# Sus scrofa XP_020939854.1 – junctional sarcoplasmic reticulum protein 1

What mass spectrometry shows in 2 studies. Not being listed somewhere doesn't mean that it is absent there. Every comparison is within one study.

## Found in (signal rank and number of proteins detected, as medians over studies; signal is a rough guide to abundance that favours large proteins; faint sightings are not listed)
triceps brachii muscle  #310 of 950 (1 study)
skeletal muscle  #550 of 1800 (2 studies, 540 to 560)
skeletal muscle (thigh)  #660 of 1700 (1 study)
skeletal muscle (upper arm)  #660 of 1600 (1 study)
biceps femoris muscle  #500 of 910 (1 study)

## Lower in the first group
skeletal muscle of domestic pigs | DMD exon 52 deletion vs wild type, younger than 1 week | 1.6× (n=4)